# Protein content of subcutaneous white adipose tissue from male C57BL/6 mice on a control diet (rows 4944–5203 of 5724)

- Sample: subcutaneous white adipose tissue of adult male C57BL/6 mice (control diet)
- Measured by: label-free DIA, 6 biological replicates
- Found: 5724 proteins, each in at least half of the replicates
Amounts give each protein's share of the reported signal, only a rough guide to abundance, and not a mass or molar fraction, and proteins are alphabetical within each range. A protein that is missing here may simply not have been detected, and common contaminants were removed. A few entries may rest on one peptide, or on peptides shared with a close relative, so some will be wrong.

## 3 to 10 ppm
- Abcb7 – Iron-sulfur clusters transporter ABCB7, mitochondrial [Q61102]
- Abcd4 – Lysosomal cobalamin transporter ABCD4 [O89016]
- Ablim2 – Actin-binding LIM protein 2 [Q8BL65]
- Aldh1b1 – Aldehyde dehydrogenase X, mitochondrial [Q9CZS1]
- Alg1 – Chitobiosyldiphosphodolichol beta-mannosyltransferase [Q921Q3]
- Anapc5 – Anaphase-promoting complex subunit 5 [Q8BTZ4]
- Angel2 – Protein angel homolog 2 [Q8K1C0]
- Ankzf1 – tRNA endonuclease ANKZF1 [Q80UU1]
- Apobec2 – C->U-editing enzyme APOBEC-2 [Q9WV35]
- App – Amyloid-beta precursor protein [P12023]
- Arf2 – ADP-ribosylation factor 2 [Q8BSL7]
- Arhgap5 – Rho GTPase-activating protein 5 [P97393]
- Arl6 – ADP-ribosylation factor-like protein 6 [O88848]
- Ascc2 – Activating signal cointegrator 1 complex subunit 2 [Q91WR3]
- Atg101 – Autophagy-related protein 101 [Q9D8Z6]
- Atg12 – Ubiquitin-like protein ATG12 [Q9CQY1]
- Atg2a – Autophagy-related protein 2 homolog A [Q6P4T0]
- Atp6ap2 – Renin receptor [Q9CYN9]
- Atxn2 – Ataxin-2 [O70305]
- B4galt1 – Beta-1,4-galactosyltransferase 1 [P15535]
- Bclaf1 – Bcl-2-associated transcription factor 1 [Q8K019]
- Bfar – Bifunctional apoptosis regulator [Q8R079]
- Bloc1s1 – Biogenesis of lysosome-related organelles complex 1 subunit 1 [O55102]
- Bltp3b – Bridge-like lipid transfer protein family member 3B [A2RSJ4]
- Borcs5 – BLOC-1-related complex subunit 5 [Q9D920]
- Borcs7 – BLOC-1-related complex subunit 7 [Q9CRC6]
- Braf – Serine/threonine-protein kinase B-raf [P28028]
- Brd4 – Bromodomain-containing protein 4 [Q9ESU6]
- Bysl – Bystin [O54825]
- C1qtnf9 – Complement C1q and tumor necrosis factor-related protein 9 [Q4ZJN1]
- C2cd2l – Phospholipid transfer protein C2CD2L [Q80X80]
- Ccdc127 – Coiled-coil domain-containing protein 127 [Q3TC33]
- Ccdc91 – Coiled-coil domain-containing protein 91 [Q9D8L5]
- Cdc42ep2 – Cdc42 effector protein 2 [Q8JZX9]
- Cdk17 – Cyclin-dependent kinase 17 [Q8K0D0]
- Cdk2 – Cyclin-dependent kinase 2 [P97377]
- Cdk9 – Cyclin-dependent kinase 9 [Q99J95]
- Cfap36 – Cilia- and flagella-associated protein 36 [Q8C6E0]
- Clcn7 – H(+)/Cl(-) exchange transporter 7 [O70496]
- Cldn1 – Claudin-1 [O88551]
- Clec7a – C-type lectin domain family 7 member A [Q6QLQ4]
- Clmn – Calmin [Q8C5W0]
- Cln5 – Bis(monoacylglycero)phosphate synthase CLN5 [Q3UMW8]
- Cmip – C-Maf-inducing protein [Q9D486]
- Cmtm4 – CKLF-like MARVEL transmembrane domain-containing protein 4 [Q8CJ61]
- Cntfr – Ciliary neurotrophic factor receptor subunit alpha [O88507]
- Cpt1b – Carnitine O-palmitoyltransferase 1, muscle isoform [Q924X2]
- Cradd – Death domain-containing protein CRADD [O88843]
- Crnkl1 – Crooked neck-like protein 1 [P63154]
- Crppa – D-ribitol-5-phosphate cytidylyltransferase [Q5RJG7]
- Crtc3 – CREB-regulated transcription coactivator 3 [Q91X84]
- Ctrb1 – Chymotrypsinogen B [Q9CR35]
- Ctse – Cathepsin E [P70269]
- Cul7 – Cullin-7 [Q8VE73]
- Cwc15 – Spliceosome-associated protein CWC15 homolog [Q9JHS9]
- Cwc22 – Pre-mRNA-splicing factor CWC22 homolog [Q8C5N3]
- Cyp2s1 – Cytochrome P450 2S1 [Q9DBX6]
- Dcaf7 – DDB1- and CUL4-associated factor 7 [P61963]
- Dcun1d2 – DCN1-like protein 2 [Q8BZJ7]
- Dcun1d3 – DCN1-like protein 3 [Q8K0V2]
- Ddr2 – Discoidin domain-containing receptor 2 [Q62371]
- Ddx18 – ATP-dependent RNA helicase DDX18 [Q8K363]
- Dennd1b – DENN domain-containing protein 1B [Q3U1T9]
- Dhcr24 – Delta(24)-sterol reductase [Q8VCH6]
- Dmxl1 – DmX-like protein 1 [Q6PNC0]
- Dmxl2 – DmX-like protein 2 [Q8BPN8]
- Dnajc25 – DnaJ homolog subfamily C member 25 [A2ALW5]
- Dock6 – Dedicator of cytokinesis protein 6 [Q8VDR9]
- Dxo – Decapping and exoribonuclease protein [O70348]
- Eef1akmt1 – EEF1A lysine methyltransferase 1 [Q9CY45]
- Eif1a – Eukaryotic translation initiation factor 1A [Q60872]
- Ephb4 – Ephrin type-B receptor 4 [P54761]
- Exoc6 – Exocyst complex component 6 [Q8R313]
- Fam20b – Glycosaminoglycan xylosylkinase [Q8VCS3]
- Far1 – Fatty acyl-CoA reductase 1 [Q922J9]
- Fndc3b – Fibronectin type III domain-containing protein 3B [Q6NWW9]
- Gar1 – H/ACA ribonucleoprotein complex subunit 1 [Q9CY66]
- Gcc1 – GRIP and coiled-coil domain-containing protein 1 [Q9D4H2]
- Gga3 – ADP-ribosylation factor-binding protein GGA3 [Q8BMI3]
- Gigyf2 – GRB10-interacting GYF protein 2 [Q6Y7W8]
- Glmn – Glomulin [Q8BZM1]
- Glt8d2 – Glycosyltransferase 8 domain-containing protein 2 [Q640P4]
- Gnb5 – Guanine nucleotide-binding protein subunit beta-5 [P62881]
- Gtf2e1 – General transcription factor IIE subunit 1 [Q9D0D5]
- Gypc – Glycophorin-C [Q78HU7]
- Hat1 – Histone acetyltransferase type B catalytic subunit [Q8BY71]
- Hdac4 – Histone deacetylase 4 [Q6NZM9]
- Hdac7 – Histone deacetylase 7 [Q8C2B3]
- Hhatl – Protein-cysteine N-palmitoyltransferase HHAT-like protein [Q9D1G3]
- Hlcs – Biotin--protein ligase [Q920N2]
- Hpf1 – Histone PARylation factor 1 [Q8CFE2]
- Hps5 – BLOC-2 complex member HPS5 [P59438]
- Icmt – Protein-S-isoprenylcysteine O-methyltransferase [Q9EQK7]
- Igfbp3 – Insulin-like growth factor-binding protein 3 [P47878]
- Ik – Protein Red [Q9Z1M8]
- Il18bp – Interleukin-18-binding protein [Q9Z0M9]
- Impa2 – Inositol monophosphatase 2 [Q91UZ5]
- Ints3 – Integrator complex subunit 3 [Q7TPD0]
- Ints9 – Integrator complex subunit 9 [Q8K114]
- Irf2bp2 – Interferon regulatory factor 2-binding protein 2 [E9Q1P8]
- Isca1 – Iron-sulfur cluster assembly 1 homolog, mitochondrial [Q9D924]
- Itch – E3 ubiquitin-protein ligase Itchy [Q8C863]
- Itga2b – Integrin alpha-IIb [Q9QUM0]
- Itgal – Integrin alpha-L [P24063]
- Iws1 – Protein IWS1 homolog [Q8C1D8]
- Jag1 – Protein jagged-1 [Q9QXX0]
- Jmjd8 – JmjC domain-containing protein 8 [Q3TA59]
- Jup – Junction plakoglobin [Q02257]
- Khk – Ketohexokinase [P97328]
- Kirrel1 – Kin of IRRE-like protein 1 [Q80W68]
- Lcn2 – Neutrophil gelatinase-associated lipocalin [P11672]
- Lipt1 – Lipoyl amidotransferase LIPT1, mitochondrial [Q8VCM4]
- Lrrc20 – Leucine-rich repeat-containing protein 20 [Q8CI70]
- Lsm14a – Protein LSM14 homolog A [Q8K2F8]
- Ltbp4 – Latent-transforming growth factor beta-binding protein 4 [Q8K4G1]
- Luzp1 – Leucine zipper protein 1 [Q8R4U7]
- Lyst – Lysosomal-trafficking regulator [P97412]
- Maea – E3 ubiquitin-protein transferase MAEA [Q4VC33]
- Mast4 – Microtubule-associated serine/threonine-protein kinase 4 [Q811L6]
- Mcl1 – Induced myeloid leukemia cell differentiation protein Mcl-1 homolog [P97287]
- Mcm7 – DNA replication licensing factor MCM7 [Q61881]
- Mettl9 – Protein-L-histidine N-pros-methyltransferase [Q9EPL4]
- Mical3 – [F-actin]-monooxygenase MICAL3 [Q8CJ19]
- Mknk1 – MAP kinase-interacting serine/threonine-protein kinase 1 [O08605]
- Mlst8 – Target of rapamycin complex subunit LST8 [Q9DCJ1]
- Mob3a – MOB kinase activator 3A [Q8BSU7]
- Mrpl1 – Large ribosomal subunit protein uL1m [Q99N96]
- Mrpl55 – Large ribosomal subunit protein mL55 [Q9CZ83]
- Mrps35 – Small ribosomal subunit protein mS35 [Q8BJZ4]
- Mrps6 – Small ribosomal subunit protein bS6m [P58064]
- Mst1 – Hepatocyte growth factor-like protein [P26928]
- Mthfr – Methylenetetrahydrofolate reductase (NADPH) [Q9WU20]
- Mto1 – 5-taurinomethyluridine-[tRNA] synthase subunit MTO1, mitochondrial [Q923Z3]
- Mxra8 – Matrix remodeling-associated protein 8 [Q9DBV4]
- Mycbp2 – E3 ubiquitin-protein ligase MYCBP2 [Q7TPH6]
- Nat9 – Alpha/beta-tubulin-N-acetyltransferase 9 [Q3UG98]
- Ncbp1 – Nuclear cap-binding protein subunit 1 [Q3UYV9]
- Nelfb – Negative elongation factor B [Q8C4Y3]
- Nes – Nestin [Q6P5H2]
- Nf2 – Merlin [P46662]
- Nfkbia – NF-kappa-B inhibitor alpha [Q9Z1E3]
- Nhp2 – H/ACA ribonucleoprotein complex subunit 2 [Q9CRB2]
- Notch2 – Neurogenic locus notch homolog protein 2 [O35516]
- Npr2 – Atrial natriuretic peptide receptor 2 [Q6VVW5]
- Nt5c3a – Cytosolic 5'-nucleotidase 3A [Q9D020]
- Nup107 – Nuclear pore complex protein Nup107 [Q8BH74]
- Nup188 – Nucleoporin NUP188 [Q6ZQH8]
- Nup37 – Nucleoporin Nup37 [Q9CWU9]
- Nup43 – Nucleoporin Nup43 [P59235]
- Nup85 – Nuclear pore complex protein Nup85 [Q8R480]
- Osmr – Oncostatin-M-specific receptor subunit beta [O70458]
- Ovca2 – Esterase OVCA2 [Q9D7E3]
- Oxa1l – Mitochondrial inner membrane protein OXA1L [Q8BGA9]
- P18525 – Ig heavy chain V region 5-84
- Padi2 – Protein-arginine deiminase type-2 [Q08642]
- Papola – Poly(A) polymerase alpha [Q61183]
- Pars2 – Probable proline--tRNA ligase, mitochondrial [Q8CFI5]
- Paxx – Protein PAXX [Q8K0Y7]
- Pbld2 – Phenazine biosynthesis-like domain-containing protein 2 [Q9CXN7]
- Pcif1 – mRNA (2'-O-methyladenosine-N(6)-)-methyltransferase [P59114]
- Pde4d – 3',5'-cyclic-AMP phosphodiesterase 4D [Q01063]
- Pdpk1 – 3-phosphoinositide-dependent protein kinase 1 [Q9Z2A0]
- Pelp1 – Proline-, glutamic acid- and leucine-rich protein 1 [Q9DBD5]
- Pes1 – Pescadillo homolog [Q9EQ61]
- Pex7 – Peroxisomal targeting signal 2 receptor [P97865]
- Pik3ap1 – Phosphoinositide 3-kinase adapter protein 1 [Q9EQ32]
- Pik3ca – Phosphatidylinositol 4,5-bisphosphate 3-kinase catalytic subunit alpha isoform [P42337]
- Pla2g12a – Group XIIA secretory phospholipase A2 [Q9EPR2]
- Plcl2 – Inactive phospholipase C-like protein 2 [Q8K394]
- Pld2 – Phospholipase D2 [P97813]
- Pmm1 – Phosphomannomutase 1 [O35621]
- Pold2 – DNA polymerase delta subunit 2 [O35654]
- Polr2d – DNA-directed RNA polymerase II subunit RPB4 [Q9D7M8]
- Prkce – Protein kinase C epsilon type [P16054]
- Prpf31 – U4/U6 small nuclear ribonucleoprotein Prp31 [Q8CCF0]
- Prune2 – Protein prune homolog 2 [Q52KR3]
- Pstpip2 – Proline-serine-threonine phosphatase-interacting protein 2 [Q99M15]
- Ptp4a1 – Protein tyrosine phosphatase type IVA 1 [Q63739]
- Ptprj – Receptor-type tyrosine-protein phosphatase eta [Q64455]
- Pus1 – Pseudouridylate synthase 1 homolog [Q9WU56]
- Ranbp10 – Ran-binding protein 10 [Q6VN19]
- Rars2 – Probable arginine--tRNA ligase, mitochondrial [Q3U186]
- Rbm17 – Splicing factor 45 [Q8JZX4]
- Reck – Reversion-inducing cysteine-rich protein with Kazal motifs [Q9Z0J1]
- Reep3 – Receptor expression-enhancing protein 3 [Q99KK1]
- Rel – Proto-oncogene c-Rel [P15307]
- Rhag – Ammonium transporter Rh type A [Q9QUT0]
- Rnaseh2c – Ribonuclease H2 subunit C [Q9CQ18]
- Rnf121 – E3 ubiquitin ligase Rnf121 [Q8R1Z9]
- Rnf126 – E3 ubiquitin-protein ligase RNF126 [Q91YL2]
- Rpap3 – RNA polymerase II-associated protein 3 [Q9D706]
- Rrp1 – Ribosomal RNA processing protein 1 homolog A [P56183]
- Rtf1 – RNA polymerase-associated protein RTF1 homolog [A2AQ19]
- S100a1 – Protein S100-A1 [P56565]
- Sat2 – Thialysine N-epsilon-acetyltransferase [Q6P8J2]
- Saysd1 – SAYSvFN domain-containing protein 1 [Q8K190]
- Sco1 – Protein SCO1 homolog, mitochondrial [Q5SUC9]
- Sdhaf2 – Succinate dehydrogenase assembly factor 2, mitochondrial [Q8C6I2]
- Seh1l – Nucleoporin SEH1 [Q8R2U0]
- Selenon – Selenoprotein N [D3Z2R5]
- Sergef – Secretion-regulating guanine nucleotide exchange factor [Q80YD6]
- Serinc1 – Serine incorporator 1 [Q9QZI8]
- Serpine2 – Glia-derived nexin [Q07235]
- Sf3a2 – Splicing factor 3A subunit 2 [Q62203]
- Sf3b5 – Splicing factor 3B subunit 5 [Q923D4]
- Sik3 – Serine/threonine-protein kinase SIK3 [Q6P4S6]
- Slc25a16 – Solute carrier family 25 member 16 [Q8C0K5]
- Slc25a32 – Solute carrier family 25 member 32 [Q8BMG8]
- Slc25a42 – Mitochondrial coenzyme A transporter SLC25A42 [Q8R0Y8]
- Slc33a1 – Acetyl-coenzyme A transporter 1 [Q99J27]
- Slc35b2 – Adenosine 3'-phospho 5'-phosphosulfate transporter 1 [Q91ZN5]
- Slc41a3 – Solute carrier family 41 member 3 [Q921R8]
- Smarcb1 – SWI/SNF-related matrix-associated actin-dependent regulator of chromatin subfamily B member 1 [Q9Z0H3]
- Smg5 – Nonsense-mediated mRNA decay factor SMG5 [Q6ZPY2]
- Smg8 – Nonsense-mediated mRNA decay factor SMG8 [Q8VE18]
- Smpd4 – Sphingomyelin phosphodiesterase 4 [Q6ZPR5]
- Smyd3 – Histone-lysine N-methyltransferase SMYD3 [Q9CWR2]
- Snap47 – Synaptosomal-associated protein 47 [Q8R570]
- Spag7 – Sperm-associated antigen 7 [Q7TNE3]
- Spg11 – Spatacsin [Q3UHA3]
- Spg7 – Mitochondrial inner membrane m-AAA protease component paraplegin [Q3ULF4]
- Srr – Serine racemase [Q9QZX7]
- Srrm1 – Serine/arginine repetitive matrix protein 1 [Q52KI8]
- Ssh3 – Protein phosphatase Slingshot homolog 3 [Q8K330]
- Stim2 – Stromal interaction molecule 2 [P83093]
- Stk38l – Serine/threonine-protein kinase 38-like [Q7TSE6]
- Ston1 – Stonin-1 [Q8CDJ8]
- Syp – Synaptophysin [Q62277]
- Tgfbr2 – TGF-beta receptor type-2 [Q62312]
- Thoc1 – THO complex subunit 1 [Q8R3N6]
- Timm10b – Mitochondrial import inner membrane translocase subunit Tim10 B [Q9WV96]
- Tlcd1 – TLC domain-containing protein 1 [Q99JT6]
- Tmbim6 – Bax inhibitor 1 [Q9D2C7]
- Tmem186 – Transmembrane protein 186 [Q9CR76]
- Tmem214 – Transmembrane protein 214 [Q8BM55]
- Tmf1 – TATA element modulatory factor [B9EKI3]
- Tmod2 – Tropomodulin-2 [Q9JKK7]
- Tnni2 – Troponin I, fast skeletal muscle [P13412]
- Tpcn1 – Two pore calcium channel protein 1 [Q9EQJ0]
- Treml1 – Trem-like transcript 1 protein [Q8K558]
- Trim12a – Tripartite motif-containing protein 12A [Q99PQ1]
- Tsc2 – Tuberin [Q61037]
- Tspan3 – Tetraspanin-3 [Q9QY33]
- Ttc5 – Tetratricopeptide repeat protein 5 [Q99LG4]
- Ttyh2 – Protein tweety homolog 2 [Q3TH73]
- Tuba8 – Tubulin alpha-8 chain [Q9JJZ2]
- Txlng – Gamma-taxilin [Q8BHN1]
- Txnrd3 – Thioredoxin reductase 3 [Q99MD6]
- Tysnd1 – Peroxisomal leader peptide-processing protease [Q9DBA6]
- Tyw1 – S-adenosyl-L-methionine-dependent tRNA 4-demethylwyosine synthase TYW1 [Q8BJM7]
- Uaca – Uveal autoantigen with coiled-coil domains and ankyrin repeats [Q8CGB3]
- Ubl7 – Ubiquitin-like protein 7 [Q91W67]
- Ubtd2 – Ubiquitin domain-containing protein 2 [Q6PGH0]
- Ubxn7 – UBX domain-containing protein 7 [Q6P5G6]
- Usp25 – Ubiquitin carboxyl-terminal hydrolase 25 [P57080]
- Vcam1 – Vascular cell adhesion protein 1 [P29533]
- Wdr59 – GATOR2 complex protein WDR59 [Q8C0M0]
- Xrcc1 – DNA repair protein XRCC1 [Q60596]
- Ypel5 – Protein yippee-like 5 [P62700]
- Yy1 – Transcriptional repressor protein YY1 [Q00899]